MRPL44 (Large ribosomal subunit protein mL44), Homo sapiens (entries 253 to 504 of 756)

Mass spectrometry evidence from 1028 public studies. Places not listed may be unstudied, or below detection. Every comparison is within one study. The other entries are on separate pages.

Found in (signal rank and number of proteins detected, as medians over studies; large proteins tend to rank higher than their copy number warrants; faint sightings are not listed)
  SK-MEL-28 cells  #2300 of 7000 (2 studies, 1700 to 2900)
  SCaBER cells  #2000 of 5400 (1 study)
  lung microvascular endothelial cells  #1800 of 4600 (1 study)
  HEK293T cells  #2000 of 5400 (39 studies, middle half 1500 to 2400)
  SK-BR-3 cells  #1800 of 4400 (2 studies)
  RPMI-8226 cells  #2100 of 6200 (2 studies, 1900 to 2300)
  Merkel cell carcinoma xenograft tumor (Homo sapiens with Mus musculus)  #2800 of 11000 (1 study)
  SK-OV-3 cells  #1900 of 4800 (3 studies, 1400 to 2700)
  fibroblasts  #2300 of 7000 (4 studies, 1400 to 3000)
  BJ fibroblasts  #1400 of 2500 (1 study)
  A431/CCKBR cells  #1600 of 3500 (1 study)
  microglia  #2300 of 7200 (1 study)
  RKO cells  #2100 of 5900 (7 studies, 1000 to 3700)
  143B cells  #1800 of 4500 (1 study)
  C3A cells  #1600 of 3400 (1 study)
  HT-1080 cells  #2200 of 6600 (4 studies, 2000 to 2800)
  pancreatic duct-like organoids  #2000 of 5200 (2 studies, 1900 to 2000)
  low-grade serous ovarian carcinoma cell lines  #2000 of 5500 (1 study)
  iPSC-derived myoblasts  #2100 of 5700 (1 study)
  lymphoma cell lines  #2600 of 9100 (1 study)
  H460 cells  #1900 of 4800 (2 studies, 1800 to 2000)
  hTERT RPE-1 cells  #2400 of 7800 (2 studies, 2300 to 2600)
  left ventricle  #2000 of 5000 (5 studies, 1800 to 3000)
  pelvis bone marrow  #2000 of 5500 (1 study)
  SK-MEL-2 cells  #2200 of 6600 (1 study)
  HUVEC  #2200 of 6500 (5 studies, 1800 to 3400)
  HEK293 cells  #2100 of 6000 (44 studies, middle half 1700 to 2600)
  MM6 cells  #2100 of 5900 (1 study)
  bile duct  #1900 of 4600 (1 study)
  stem cell-derived islets  #1900 of 4700 (1 study)
  internal thoracic artery endothelial cells  #1500 of 3000 (1 study)
  AML cells  #2100 of 5800 (4 studies, 1700 to 2500)
  skeletal muscle myotubes  #1600 of 3400 (2 studies, 1300 to 2000)
  bone marrow leukemic blasts  #1300 of 2200 (1 study)
  lymphoblastoid cells  #1700 of 3600 (2 studies, 1100 to 2300)
  luminal progenitor cells  #2100 of 5800 (1 study)
  iPSC-derived cortical neurons  #1900 of 4600 (1 study)
  A-498 cells  #2400 of 7400 (1 study)
  HFF-1 cells (Homo sapiens with Human betaherpesvirus 5)  #2000 of 5100 (1 study)
  pluripotent stem cells  #2100 of 5600 (1 study)
  PLB-985 cells  #2200 of 5900 (1 study)
  ChiPS4 cells  #1700 of 3900 (1 study)
  colon goblet cells  #2300 of 6800 (1 study)
  right ventricle myocardium  #1400 of 2600 (1 study)
  A673 cells  #2200 of 5900 (2 studies, 2000 to 2400)
  AC16 cells  #2300 of 6500 (2 studies, 2100 to 2400)
  Huh7 cells  #2400 of 7300 (10 studies, middle half 1800 to 2800)
  lung adenocarcinoma cells  #2400 of 7100 (2 studies, 1200 to 3600)
  pluripotent stem cell-derived neurons  #1800 of 4100 (1 study)
  iPSC-derived microglia  #2300 of 6700 (2 studies, 1800 to 2900)
  NB1 cells  #2600 of 8300 (2 studies, 2300 to 2900)
  bone marrow mesenchymal stem cells  #2100 of 5500 (2 studies, 1500 to 2700)
  OCI-Ly1 cells  #2500 of 7900 (1 study)
  RPE1 cells  #1900 of 4600 (3 studies, 1700 to 2500)
  right atrium  #2100 of 5200 (2 studies)
  mature monocyte-derived dendritic cells (Homo sapiens with human herpesvirus 2)  #1800 of 3800 (1 study)
  Huh1 cells  #2200 of 5900 (2 studies, 2000 to 2400)
  HMy2.C1R cells  #2500 of 7700 (1 study)
  left ventricle myocardium  #1500 of 2700 (1 study)
  LM2 cells  #2500 of 7400 (1 study)
  SK-N-SH cells (Homo sapiens with Japanese encephalitis virus)  #1600 of 3200 (1 study)
  SW480 cells  #2400 of 6900 (7 studies, 960 to 3100)
  hepatic stellate cells  #2300 of 6400 (1 study)
  RD cells (Homo sapiens with Enterovirus A71)  #1500 of 2600 (1 study)
  K562 cells  #2300 of 6200 (19 studies, middle half 2000 to 2500)
  A375 cells  #2200 of 5900 (12 studies, middle half 1700 to 2600)
  NALM-6 cells  #2600 of 8100 (1 study)
  BT-20 cells  #2300 of 6000 (2 studies, 2000 to 2500)
  SIG-M5 cells  #2200 of 5800 (1 study)
  U1 cells (Homo sapiens with Human immunodeficiency virus 1)  #2300 of 6400 (1 study)
  amniotic fluid cells  #1500 of 2700 (1 study)
  HFF cells infected with parasites (Toxoplasma gondii with Homo sapiens)  #1800 of 4000 (1 study)
  HBEC3-KT cells  #2000 of 4600 (1 study)
  MCF-7 cells  #2100 of 5000 (25 studies, middle half 1700 to 2200)
  SK-MEL-239 cells  #2000 of 4700 (1 study)
  CD34+ bone marrow cells  #1900 of 4100 (1 study)
  BT-549 cells  #2200 of 5900 (4 studies, 1800 to 2400)
  UM-UC-3 cells  #1900 of 4100 (2 studies, 1400 to 2400)
  EOL-1 cells  #2200 of 5900 (1 study)
  NCI-H2030 cells  #2200 of 5600 (2 studies, 2100 to 2300)
  HaCaT cells (Homo sapiens with Human alphaherpesvirus 1)  #2200 of 5800 (1 study)
  AGS cells  #2100 of 5300 (3 studies, 2100 to 2700)
  WM239A cells  #2500 of 7200 (1 study)
  THP-1 macrophages  #2100 of 5200 (6 studies, 1900 to 2400)
  synovial fibroblasts  #2300 of 6000 (1 study)
  astrocytes  #2100 of 4800 (2 studies, 2000 to 2100)
  alveolar type 2 epithelial cells  #1500 of 2600 (1 study)
  KM12SM cells  #2400 of 6700 (1 study)
  glioblastoma stem cells  #1600 of 2900 (2 studies, 1100 to 2200)
  Ishikawa cells  #2200 of 5400 (2 studies, 1900 to 2400)
  VCaP cells  #2400 of 6300 (2 studies, 2200 to 2500)
  SEM cells  #2700 of 8100 (1 study)
  GAMG cells  #2500 of 7000 (2 studies, 1900 to 3100)
  OCI-AML5 cells  #2300 of 5900 (1 study)
  breast tumor  #2000 of 4600 (5 studies, 1800 to 3100)
  trophectoderm-like cells  #2800 of 8600 (1 study)
  A549-ACE2 cells (Homo sapiens with Severe acute respiratory syndrome-related coronavirus)  #2300 of 5700 (1 study)
  heart  #1800 of 3500 (4 studies, 1200 to 2900)
  coronary artery endothelial cells  #1900 of 3900 (4 studies, 1400 to 2600)
  NB4 cells  #2100 of 4900 (2 studies, 1900 to 2400)
  iPSC-derived neuronal cells  #2700 of 7600 (1 study)
  HEL92.1.7 cells  #2300 of 5800 (1 study)
  skeletal muscle fibers  #1400 of 2200 (1 study)
  THP-1 cells  #2200 of 5100 (15 studies, middle half 2000 to 2400)
  HPNE cells  #2200 of 4900 (1 study)
  naive pluripotent stem cells  #2000 of 4300 (1 study)
  kidney  #1800 of 3600 (4 studies, 1400 to 2700)
  HFF-1 cells  #2300 of 5400 (3 studies, 450 to 4900)
  podocytes  #1700 of 2900 (1 study)
  OMM2.3 cells  #1800 of 3300 (1 study)
  H9 embryonic stem cells  #2100 of 4600 (1 study)
  SKOV3-IP1 cells  #2500 of 6300 (1 study)
  COR-L24 cells  #2800 of 8500 (1 study)
  MEG-01 cells  #2600 of 7300 (2 studies, 2600 to 2700)
  JeKo-1 cells  #2300 of 5500 (1 study)
  occipital artery  #2000 of 4200 (1 study)
  Purkinje cells  #1800 of 3400 (1 study)
  HaCaT cells  #2400 of 5800 (5 studies, 920 to 2900)
  OVSAHO cells  #2200 of 5000 (1 study)
  MOLM-13 cells  #2400 of 5800 (3 studies, 1800 to 2400)
  KG-1 cells  #2400 of 6000 (1 study)
  Mono-Mac-6 cells  #2400 of 6000 (1 study)
  pancreatic neuroendocrine neoplasm  #2600 of 7000 (1 study)
  trophoblast stem cells  #2200 of 5200 (2 studies, 1800 to 2700)
  glioma stem cells  #2600 of 7000 (3 studies, 2200 to 3700)
  left atrium  #2300 of 5300 (1 study)
  AML blasts  #2400 of 5800 (2 studies, 2300 to 2500)
  iPSC-derived cardioids  #2100 of 4600 (1 study)
  U937 cells  #2400 of 5800 (5 studies, 1500 to 2800)
  cholangiocytes  #2700 of 7500 (1 study)
  TEX cells  #2600 of 6800 (1 study)
  OMM2.5 cells  #1800 of 3400 (1 study)
  Tig120 fibroblasts  #1900 of 3500 (1 study)
  T24 cells  #2400 of 5700 (3 studies, 1200 to 3600)
  MDA-MB-231 cells  #2200 of 4900 (28 studies, middle half 1800 to 2500)
  endothelial colony forming cells  #2900 of 8300 (1 study)
  A549 cells (Homo sapiens with Severe acute respiratory syndrome coronavirus 2)  #2000 of 4100 (4 studies, 1600 to 3000)
  Jurkat cells  #2600 of 6500 (13 studies, middle half 2100 to 3700)
  CD34+ hematopoietic stem/progenitor cells  #2700 of 7000 (1 study)
  iPSC-derived macrophages  #2700 of 7200 (2 studies, 2500 to 3000)
  cerebral organoids  #2600 of 6500 (6 studies, 1500 to 3700)
  bone marrow mesenchymal stromal cells  #2200 of 4800 (2 studies, 2100 to 2400)
  KMS-34 cells  #2200 of 4700 (1 study)
  SET-2 cells  #2500 of 5900 (1 study)
  MKL-1 cells (Homo sapiens with Merkel cell polyomavirus)  #2000 of 3900 (1 study)
  Hep3B2.1-7 cells  #2600 of 6600 (1 study)
  Ewing sarcoma cells  #2800 of 7300 (1 study)
  HCT-15 cells  #2500 of 5900 (2 studies, 2200 to 2800)
  PL-21 cells  #2500 of 5700 (1 study)
  hippocampal graft (Homo sapiens with Mus musculus)  #2900 of 7600 (1 study)
  OVCAR-8 cells  #2600 of 6300 (2 studies, 2500 to 2600)
  iPSC-derived podocytes  #1900 of 3400 (1 study)
  umbilical vein endothelial cells  #2400 of 5600 (4 studies, 1800 to 3100)
  SiHa cells (Homo sapiens with Human papillomavirus type 16)  #2100 of 3900 (1 study)
  UMRC-2 cells  #1600 of 2400 (1 study)
  HepaRG cells  #1600 of 2300 (2 studies, 1500 to 1600)
  MDA-MB-231-LM2 cells  #2500 of 5600 (1 study)
  ovarian clear cell carcinoma cells  #2600 of 6100 (1 study)
  RS4;11 cells  #2500 of 5800 (1 study)
  pancreas  #2600 of 6400 (3 studies, 1800 to 4500)
  paraganglioma  #1900 of 3500 (1 study)
  iPSC-derived midbrain dopaminergic neurons  #2700 of 6800 (2 studies, 2400 to 3000)
  colon organoids  #2400 of 5400 (2 studies, 2200 to 2600)
  OCI cells  #1800 of 2900 (1 study)
  WM-266-4 cells  #1600 of 2500 (1 study)
  colon mucosa  #2000 of 3700 (4 studies, 1900 to 2900)
  neuroepithelial stem cells  #1900 of 3200 (1 study)
  foreskin fibroblasts  #2800 of 7200 (1 study)
  triple-negative breast cancer cells  #1600 of 2300 (1 study)
  HPAF-II cells  #2300 of 4900 (1 study)
  PC-3 cells  #2500 of 5800 (10 studies, middle half 2300 to 2700)
  U251 cells  #2500 of 5400 (3 studies, 1800 to 4800)
  PNT1A cells  #2400 of 5300 (1 study)
  LP-1 cells  #3000 of 8100 (1 study)
  IMR-32 cells  #1900 of 3200 (1 study)
  ML-2 cells  #2500 of 5800 (1 study)
  KG-1a cells  #2600 of 6000 (1 study)
  IGROV1 cells  #2400 of 5200 (1 study)
  differentiated neurons  #1900 of 3200 (1 study)
  SK-HEP-1 cells  #2000 of 3600 (1 study)
  A549 cells (Homo sapiens with Simian adenovirus Y25 with Severe acute respiratory syndrome coronavirus 2)  #2700 of 6400 (1 study)
  kidney cortex  #2300 of 4600 (2 studies, 2000 to 2500)
  brain microvascular endothelial cells  #2300 of 4900 (5 studies, 1900 to 2600)
  myotubes  #1700 of 2500 (3 studies, 530 to 1800)
  brown adipocytes  #1900 of 3100 (1 study)
  DLD-1 cells  #2300 of 4600 (7 studies, 1800 to 3000)
  memory T cells  #2500 of 5500 (1 study)
  HAP1 cells  #2900 of 7100 (10 studies, middle half 2500 to 3300)
  ES-2 cells  #2400 of 4800 (1 study)
  SCC13 cells  #2300 of 4400 (1 study)
  cortical organoids  #2500 of 5400 (2 studies, 2400 to 2600)
  neural stem cells  #3100 of 8400 (2 studies, 1800 to 4500)
  Hs 578T cells  #2600 of 5800 (1 study)
  dermal lymphatic endothelial cells  #2300 of 4600 (1 study)
  KURAMOCHI cells  #2400 of 5100 (1 study)
  temporal artery  #2200 of 4200 (1 study)
  HEK293A cells  #2300 of 4400 (1 study)
  imBMEP-A cells  #2000 of 3500 (1 study)
  1BR3-hTERT cells  #3000 of 7400 (1 study)
  aortic smooth muscle cells  #2500 of 5300 (1 study)
  RERF-LC-KJ cells  #2000 of 3300 (1 study)
  brain endothelial cells  #3200 of 8500 (1 study)
  intestinal organoid monolayers (Homo sapiens with microbial community)  #2700 of 6300 (1 study)
  CD8+ T cells  #1900 of 2900 (1 study)
  lung endothelial cells  #3200 of 8500 (1 study)
  CD4+CCR6+ T cells  #2400 of 5000 (1 study)
  SNU-423 cells  #2800 of 6600 (1 study)
  colorectal adenoma  #2500 of 5200 (2 studies, 2400 to 2600)
  EGI-1 cells  #2600 of 5800 (1 study)
  UT-7 cells  #2700 of 5900 (1 study)
  HEL cells  #2600 of 5500 (1 study)
  stem cell-derived cerebral organoids  #2600 of 5600 (1 study)
  NIH:OVCAR-3 cells  #2400 of 4900 (1 study)
  bronchoalveolar lavage fluid  #2400 of 4600 (1 study)
  keratinocytes  #2300 of 4200 (4 studies, 1900 to 2800)
  hESC-derived organoids  #3000 of 7200 (1 study)
  OCI-AML3 cells  #2300 of 4300 (3 studies, 2300 to 2900)
  monocytes  #2200 of 3900 (1 study)
  LN-229 cells  #1900 of 2900 (1 study)
  cardiac endothelial cells  #3200 of 8400 (1 study)
  medulloblastoma  #3100 of 7700 (2 studies, 2700 to 3500)
  kidney endothelial cells  #3300 of 8500 (1 study)
  EA.hy926 cells  #3200 of 7900 (2 studies, 3100 to 3200)
  dermal microvascular endothelial cells  #2900 of 6700 (2 studies, 2400 to 3400)
  T cells  #2200 of 4000 (3 studies, 1600 to 2300)
  SCC61 cells  #2000 of 3300 (1 study)
  lung tumor  #2700 of 5700 (4 studies, 2100 to 3600)
  Huh-7 Lunet cells  #1900 of 2700 (1 study)
  nasal epithelium ALI culture (Homo sapiens with Severe acute respiratory syndrome coronavirus 2)  #2300 of 4300 (1 study)
  nasal epithelium ALI culture  #2300 of 4300 (1 study)
  chronic lymphocytic leukemia cells  #2000 of 3000 (1 study)
  colorectal tumor  #2600 of 5100 (4 studies, 2100 to 3000)
  ovarian tumor  #3100 of 7300 (3 studies, 2900 to 3200)
  Expi293F cells  #2100 of 3400 (1 study)
  SK-N-SH cells (Homo sapiens with Severe acute respiratory syndrome coronavirus 2)  #2500 of 4600 (1 study)
  bone marrow stromal stem cells  #2200 of 3700 (1 study)
  BEAS-2B cells  #2600 of 5100 (2 studies, 1700 to 3400)
  H4 neuroglioma cells  #2100 of 3500 (1 study)
  soleus muscle  #2500 of 4700 (2 studies, 1400 to 3500)
  hepatocytes  #2400 of 4500 (5 studies, 2000 to 2500)
  1321N1 cells  #3800 of 11000 (1 study)
  trophectoderm stem cells  #2000 of 3000 (1 study)
  kidney tubular epithelial cells  #3500 of 9200 (1 study)
  2102Ep cells  #2100 of 3200 (1 study)
  aortic endothelial cells  #2900 of 6100 (2 studies, 2500 to 3200)
  colon  #2400 of 4400 (4 studies, 2100 to 3000)
  right atrial appendage  #2300 of 3900 (1 study)
  liver endothelial cells  #3400 of 8400 (1 study)
  diffuse intrinsic pontine glioma cells  #2300 of 3800 (1 study)
  intracellular in epithelial cells (Pseudomonas aeruginosa with Homo sapiens)  #2400 of 4200 (1 study)
  myocardium  #2000 of 2800 (1 study)
  transplanted colon organoids  #2500 of 4700 (1 study)